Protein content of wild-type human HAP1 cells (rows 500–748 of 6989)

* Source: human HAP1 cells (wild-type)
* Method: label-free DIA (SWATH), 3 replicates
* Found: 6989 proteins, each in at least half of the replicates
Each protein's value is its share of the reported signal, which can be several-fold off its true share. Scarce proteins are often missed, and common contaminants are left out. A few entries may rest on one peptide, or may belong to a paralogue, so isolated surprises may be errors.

500. PSMD13 – 26S proteasome non-ATPase regulatory subunit 13  0.037%
501. KHSRP – Far upstream element-binding protein 2  0.037%
502. EIF4B – Eukaryotic translation initiation factor 4B  0.037%
503. API5 – Apoptosis inhibitor 5  0.037%
504. ARPC2 – Actin-related protein 2/3 complex subunit 2  0.037%
505. CIRBP – Cold-inducible RNA-binding protein  0.037%
506. SF3B1 – Splicing factor 3B subunit 1  0.037%
507. DDB1 – DNA damage-binding protein 1  0.037%
508. ALDOC – Fructose-bisphosphate aldolase C  0.037%
509. PFAS – Phosphoribosylformylglycinamidine synthase  0.037%
510. FXR1 – RNA-binding protein FXR1  0.037%
511. CAND1 – Cullin-associated NEDD8-dissociated protein 1  0.037%
512. OTUB1 – Ubiquitin thioesterase OTUB1  0.036%
513. VAT1 – Synaptic vesicle membrane protein VAT-1 homolog  0.036%
514. SERPINB9 – Serpin B9  0.036%
515. HADHB – Trifunctional enzyme subunit beta, mitochondrial  0.036%
516. IARS1 – Isoleucine--tRNA ligase, cytoplasmic  0.036%
517. CPNE3 – Copine-3  0.036%
518. GSTO1 – Glutathione S-transferase omega-1  0.036%
519. RPS21 – Small ribosomal subunit protein eS21  0.036%
520. CYC1 – Cytochrome c1, heme protein, mitochondrial  0.036%
521. BZW1 – eIF5-mimic protein 2  0.036%
522. NQO1 – NAD(P)H dehydrogenase [quinone] 1  0.036%
523. SSR1 – Translocon-associated protein subunit alpha  0.036%
524. ARF1 – ADP-ribosylation factor 1  0.036%
525. ATAD3A – ATPase family AAA domain-containing protein 3A  0.036%
526. TXNDC17 – Thioredoxin domain-containing protein 17  0.036%
527. EPRS1 – Bifunctional glutamate/proline--tRNA ligase  0.035%
528. ECHS1 – Enoyl-CoA hydratase, mitochondrial  0.035%
529. PSMB5 – Proteasome subunit beta type-5  0.035%
530. AKR1B1 – Aldo-keto reductase family 1 member B1  0.035%
531. EIF3H – Eukaryotic translation initiation factor 3 subunit H  0.035%
532. LMAN2 – Vesicular integral-membrane protein VIP36  0.035%
533. BUB3 – Mitotic checkpoint protein BUB3  0.035%
534. PSMC2 – 26S proteasome regulatory subunit 7  0.035%
535. LAMP2 – Lysosome-associated membrane glycoprotein 2  0.034%
536. TXNDC5 – Thioredoxin domain-containing protein 5  0.034%
537. MARS1 – Methionine--tRNA ligase, cytoplasmic  0.034%
538. ASNS – Asparagine synthetase [glutamine-hydrolyzing]  0.034%
539. DDX1 – ATP-dependent RNA helicase DDX1  0.034%
540. GLO1 – Lactoylglutathione lyase  0.034%
541. PSMD3 – 26S proteasome non-ATPase regulatory subunit 3  0.034%
542. GSPT1 – Eukaryotic peptide chain release factor GTP-binding subunit ERF3A  0.034%
543. FARSA – Phenylalanine--tRNA ligase alpha subunit  0.034%
544. CDC37 – Hsp90 co-chaperone Cdc37  0.034%
545. RPL34 – Large ribosomal subunit protein eL34  0.034%
546. COPA – Coatomer subunit alpha  0.034%
547. SSBP1 – Single-stranded DNA-binding protein, mitochondrial  0.034%
548. RPS19 – Small ribosomal subunit protein eS19  0.034%
549. ACAA2 – 3-ketoacyl-CoA thiolase, mitochondrial  0.034%
550. PPA2 – Inorganic pyrophosphatase 2, mitochondrial  0.034%
551. PSMD14 – 26S proteasome non-ATPase regulatory subunit 14  0.034%
552. EIF3L – Eukaryotic translation initiation factor 3 subunit L  0.034%
553. PFKP – ATP-dependent 6-phosphofructokinase, platelet type  0.034%
554. BZW2 – eIF5-mimic protein 1  0.034%
555. SNRNP200 – U5 small nuclear ribonucleoprotein 200 kDa helicase  0.034%
556. TFRC – Transferrin receptor protein 1  0.034%
557. AKAP1 – A-kinase anchor protein 1, mitochondrial  0.034%
558. PRPF8 – Pre-mRNA-processing-splicing factor 8  0.034%
559. POP1 – Ribonucleases P/MRP protein subunit POP1  0.034%
560. TMEM109 – Voltage-gated monoatomic cation channel TMEM109  0.034%
561. SAP18 – Histone deacetylase complex subunit SAP18  0.034%
562. G6PD – Glucose-6-phosphate 1-dehydrogenase  0.033%
563. RARS1 – Arginine--tRNA ligase, cytoplasmic  0.033%
564. EIF4E – Eukaryotic translation initiation factor 4E  0.033%
565. GOT1 – Aspartate aminotransferase, cytoplasmic  0.033%
566. COPB1 – Coatomer subunit beta  0.033%
567. PRKAR2A – cAMP-dependent protein kinase type II-alpha regulatory subunit  0.033%
568. RRM1 – Ribonucleoside-diphosphate reductase large subunit  0.033%
569. PPM1G – Protein phosphatase 1G  0.033%
570. EIF3G – Eukaryotic translation initiation factor 3 subunit G  0.033%
571. ST13 – Hsc70-interacting protein  0.033%
572. TNPO1 – Transportin-1  0.033%
573. NES – Nestin  0.033%
574. SLC7A5 – Large neutral amino acids transporter small subunit 1  0.033%
575. EEA1 – Early endosome antigen 1  0.033%
576. PABPN1 – Polyadenylate-binding protein 2  0.033%
577. RAVER1 – Ribonucleoprotein PTB-binding 1  0.033%
578. CKAP4 – Cytoskeleton-associated protein 4  0.033%
579. PSMD4 – 26S proteasome non-ATPase regulatory subunit 4  0.033%
580. NOP56 – Nucleolar protein 56  0.033%
581. DDAH1 – N(G),N(G)-dimethylarginine dimethylaminohydrolase 1  0.033%
582. SSR4 – Translocon-associated protein subunit delta  0.032%
583. SLC1A5 – Neutral amino acid transporter B(0)  0.032%
584. ZNF207 – BUB3-interacting and GLEBS motif-containing protein ZNF207  0.032%
585. PIK3C3 – Phosphatidylinositol 3-kinase catalytic subunit type 3  0.032%
586. EIF4G2 – Eukaryotic translation initiation factor 4 gamma 2  0.032%
587. OLA1 – Obg-like ATPase 1  0.032%
588. PDHA1 – Pyruvate dehydrogenase E1 component subunit alpha, somatic form, mitochondrial  0.032%
589. RPS17 – Small ribosomal subunit protein eS17  0.032%
590. CDC42 – Cell division control protein 42 homolog  0.032%
591. CSNK2A1 – Casein kinase II subunit alpha  0.032%
592. RBM4 – RNA-binding protein 4  0.032%
593. RPS27L – Ribosomal protein eS27-like  0.032%
594. PGK2 – Phosphoglycerate kinase 2  0.032%
595. SMARCA5 – SWI/SNF-related matrix-associated actin-dependent regulator of chromatin subfamily A member 5  0.032%
596. GSR – Glutathione reductase, mitochondrial  0.032%
597. SRRT – Serrate RNA effector molecule homolog  0.032%
598. PLAA – Phospholipase A-2-activating protein  0.032%
599. SRSF11 – Serine/arginine-rich splicing factor 11  0.032%
600. ATP5MF – ATP synthase F(0) complex subunit f, mitochondrial  0.032%
601. RPS24 – Small ribosomal subunit protein eS24  0.032%
602. TAGLN2 – Transgelin-2  0.032%
603. CNBP – CCHC-type zinc finger nucleic acid binding protein  0.032%
604. NOLC1 – Nucleolar and coiled-body phosphoprotein 1  0.031%
605. MGST1 – Microsomal glutathione S-transferase 1  0.031%
606. RPN2 – Dolichyl-diphosphooligosaccharide--protein glycosyltransferase subunit 2  0.031%
607. DYNC1H1 – Cytoplasmic dynein 1 heavy chain 1  0.031%
608. IPO7 – Importin-7  0.031%
609. DLAT – Dihydrolipoyllysine-residue acetyltransferase component of pyruvate dehydrogenase complex, mitochondrial  0.031%
610. BAG6 – Large proline-rich protein BAG6  0.031%
611. HK2 – Hexokinase-2  0.031%
612. CLIC4 – Chloride intracellular channel protein 4  0.031%
613. TXNL1 – Thioredoxin-like protein 1  0.031%
614. ARCN1 – Coatomer subunit delta  0.031%
615. ETFA – Electron transfer flavoprotein subunit alpha, mitochondrial  0.031%
616. HNRNPUL1 – Heterogeneous nuclear ribonucleoprotein U-like protein 1  0.031%
617. EIF2B4 – Translation initiation factor eIF2B subunit delta  0.031%
618. RBM14 – RNA-binding protein 14  0.031%
619. UQCRC1 – Cytochrome b-c1 complex subunit 1, mitochondrial  0.031%
620. U2AF1 – Splicing factor U2AF 35 kDa subunit  0.031%
621. WDR77 – Methylosome protein WDR77  0.031%
622. ACIN1 – Apoptotic chromatin condensation inducer in the nucleus  0.031%
623. SNRPA – U1 small nuclear ribonucleoprotein A  0.031%
624. PSMD12 – 26S proteasome non-ATPase regulatory subunit 12  0.03%
625. CYB5R3 – NADH-cytochrome b5 reductase 3  0.03%
626. TRMT112 – Multifunctional methyltransferase subunit TRM112-like protein  0.03%
627. HADHA – Trifunctional enzyme subunit alpha, mitochondrial  0.03%
628. EIF3M – Eukaryotic translation initiation factor 3 subunit M  0.03%
629. HMGB1 – High mobility group protein B1  0.03%
630. INPP5F – Phosphatidylinositide phosphatase SAC2  0.03%
631. NDUFS1 – NADH-ubiquinone oxidoreductase 75 kDa subunit, mitochondrial  0.03%
632. GTF2I – General transcription factor II-I  0.03%
633. MRPL12 – Large ribosomal subunit protein bL12m  0.03%
634. RIF1 – Telomere-associated protein RIF1  0.03%
635. NOP58 – Nucleolar protein 58  0.03%
636. TIA1 – Cytotoxic granule associated RNA binding protein TIA1  0.03%
637. ARPC3 – Actin-related protein 2/3 complex subunit 3  0.03%
638. CTSD – Cathepsin D  0.03%
639. PSMD11 – 26S proteasome non-ATPase regulatory subunit 11  0.03%
640. RANGAP1 – Ran GTPase-activating protein 1  0.03%
641. EFTUD2 – 116 kDa U5 small nuclear ribonucleoprotein component  0.03%
642. PGAM5 – Serine/threonine-protein phosphatase PGAM5, mitochondrial  0.03%
643. DTYMK – Thymidylate kinase  0.03%
644. ADSS2 – Adenylosuccinate synthetase isozyme 2  0.03%
645. NAA15 – N-alpha-acetyltransferase 15, NatA auxiliary subunit  0.03%
646. SNRPF – Small nuclear ribonucleoprotein F  0.03%
647. PLS3 – Plastin-3  0.029%
648. PSMD1 – 26S proteasome non-ATPase regulatory subunit 1  0.029%
649. VAPA – Vesicle-associated membrane protein-associated protein A  0.029%
650. CPSF6 – Cleavage and polyadenylation specificity factor subunit 6  0.029%
651. TYMS – Thymidylate synthase  0.029%
652. NUDT21 – Cleavage and polyadenylation specificity factor subunit 5  0.029%
653. IDH3A – Isocitrate dehydrogenase [NAD] subunit alpha, mitochondrial  0.029%
654. COPB2 – Coatomer subunit beta'  0.029%
655. LDHAL6B – L-lactate dehydrogenase A-like 6B  0.029%
656. ECH1 – Delta(3,5)-Delta(2,4)-dienoyl-CoA isomerase, mitochondrial  0.029%
657. SF3B2 – Splicing factor 3B subunit 2  0.029%
658. AIFM1 – Apoptosis-inducing factor 1, mitochondrial  0.029%
659. SF3A3 – Splicing factor 3A subunit 3  0.029%
660. COX6C – Cytochrome c oxidase subunit 6C  0.029%
661. GLOD4 – Glyoxalase domain-containing protein 4  0.029%
662. NUP85 – Nuclear pore complex protein Nup85  0.029%
663. NAA50 – N-alpha-acetyltransferase 50  0.029%
664. LBR – Delta(14)-sterol reductase LBR  0.029%
665. LRRC47 – Leucine-rich repeat-containing protein 47  0.029%
666. TCEA1 – Transcription elongation factor A protein 1  0.029%
667. TPT1 – Translationally-controlled tumor protein  0.029%
668. CNDP2 – Cytosolic non-specific dipeptidase  0.029%
669. UBA2 – SUMO-activating enzyme subunit 2  0.029%
670. SNRPA1 – U2 small nuclear ribonucleoprotein A'  0.028%
671. HK1 – Hexokinase-1  0.028%
672. ESD – S-formylglutathione hydrolase  0.028%
673. PSMC4 – 26S proteasome regulatory subunit 6B  0.028%
674. SLC16A1 – Monocarboxylate transporter 1  0.028%
675. RALY – RNA-binding protein Raly  0.028%
676. COPZ1 – Coatomer subunit zeta-1  0.028%
677. NUDT5 – ADP-sugar pyrophosphatase  0.028%
678. AP2S1 – AP-2 complex subunit sigma  0.028%
679. ATP2A2 – Sarcoplasmic/endoplasmic reticulum calcium ATPase 2  0.028%
680. CTTN – Src substrate cortactin  0.028%
681. NAMPT – Nicotinamide phosphoribosyltransferase  0.028%
682. HDLBP – Vigilin  0.028%
683. PSME1 – Proteasome activator complex subunit 1  0.028%
684. MAPK1 – Mitogen-activated protein kinase 1  0.028%
685. RNH1 – Ribonuclease inhibitor  0.028%
686. USP47 – Ubiquitin carboxyl-terminal hydrolase 47  0.028%
687. ATP6V1A – V-type proton ATPase catalytic subunit A  0.028%
688. RPL37A – Large ribosomal subunit protein eL43  0.028%
689. TARDBP – TAR DNA-binding protein 43  0.028%
690. MTHFD1L – Monofunctional C1-tetrahydrofolate synthase, mitochondrial  0.028%
691. MED16 – Mediator of RNA polymerase II transcription subunit 16  0.028%
692. ARF4 – ADP-ribosylation factor 4  0.028%
693. IMMT – MICOS complex subunit MIC60  0.028%
694. FAM162A – Protein FAM162A  0.028%
695. EIF2B5 – Translation initiation factor eIF2B subunit epsilon  0.028%
696. TMEM33 – Transmembrane protein 33  0.028%
697. UBE2V2 – Ubiquitin-conjugating enzyme E2 variant 2  0.028%
698. AIMP1 – Aminoacyl tRNA synthase complex-interacting multifunctional protein 1  0.028%
699. EIF5B – Eukaryotic translation initiation factor 5B  0.028%
700. TMEM97 – Sigma intracellular receptor 2  0.028%
701. GLUD1 – Glutamate dehydrogenase 1, mitochondrial  0.028%
702. UBE2M – NEDD8-conjugating enzyme Ubc12  0.028%
703. NAT10 – RNA cytidine acetyltransferase  0.028%
704. UGP2 – UTP--glucose-1-phosphate uridylyltransferase  0.028%
705. SKP1 – S-phase kinase-associated protein 1  0.028%
706. ANP32E – Acidic leucine-rich nuclear phosphoprotein 32 family member E  0.028%
707. PPAT – Amidophosphoribosyltransferase  0.027%
708. QKI – KH domain-containing RNA-binding protein QKI  0.027%
709. UAP1L1 – UDP-N-acetylhexosamine pyrophosphorylase-like protein 1  0.027%
710. RTRAF – RNA transcription, translation and transport factor protein  0.027%
711. TFG – Protein TFG  0.027%
712. PSPC1 – Paraspeckle component 1  0.027%
713. SMS – Spermine synthase  0.027%
714. LTA4H – Leukotriene A-4 hydrolase  0.027%
715. PPID – Peptidyl-prolyl cis-trans isomerase D  0.027%
716. PDCD6IP – Programmed cell death 6-interacting protein  0.027%
717. RRP9 – U3 small nucleolar RNA-interacting protein 2  0.027%
718. DRG1 – Developmentally-regulated GTP-binding protein 1  0.027%
719. SBDS – Ribosome maturation protein SBDS  0.027%
720. HINT1 – Adenosine 5'-monophosphoramidase HINT1  0.027%
721. BCLAF1 – Bcl-2-associated transcription factor 1  0.027%
722. ABCE1 – ATP-binding cassette sub-family E member 1  0.027%
723. RPL13 – Large ribosomal subunit protein eL13  0.027%
724. VRK1 – Serine/threonine-protein kinase VRK1  0.027%
725. SEC61A1 – Protein transport protein Sec61 subunit alpha isoform 1  0.027%
726. RTCB – RNA-splicing ligase RtcB homolog  0.027%
727. UFM1 – Ubiquitin-fold modifier 1  0.027%
728. LARS1 – Leucine--tRNA ligase, cytoplasmic  0.027%
729. PSMD6 – 26S proteasome non-ATPase regulatory subunit 6  0.026%
730. DPYSL5 – Dihydropyrimidinase-related protein 5  0.026%
731. RDX – Radixin  0.026%
732. DNAJC7 – DnaJ homolog subfamily C member 7  0.026%
733. SPTAN1 – Spectrin alpha chain, non-erythrocytic 1  0.026%
734. CNN2 – Calponin-2  0.026%
735. A1BG – Alpha-1B-glycoprotein  0.026%
736. MCTS1 – Malignant T-cell-amplified sequence 1  0.026%
737. VPS35 – Vacuolar protein sorting-associated protein 35  0.026%
738. PNO1 – RNA-binding protein PNO1  0.026%
739. GNAS – Guanine nucleotide-binding protein G(s) subunit alpha isoforms XLas  0.026%
740. SNRNP40 – U5 small nuclear ribonucleoprotein 40 kDa protein  0.026%
741. ELOC – Elongin-C  0.026%
742. MTHFD2 – Bifunctional methylenetetrahydrofolate dehydrogenase/cyclohydrolase, mitochondrial  0.026%
743. PABPC4 – Polyadenylate-binding protein 4  0.026%
744. PDHB – Pyruvate dehydrogenase E1 component subunit beta, mitochondrial  0.026%
745. CTPS1 – CTP synthase 1  0.026%
746. ADK – Adenosine kinase  0.025%
747. MAP1B – Microtubule-associated protein 1B  0.025%
748. PSMC6 – 26S proteasome regulatory subunit 10B  0.025%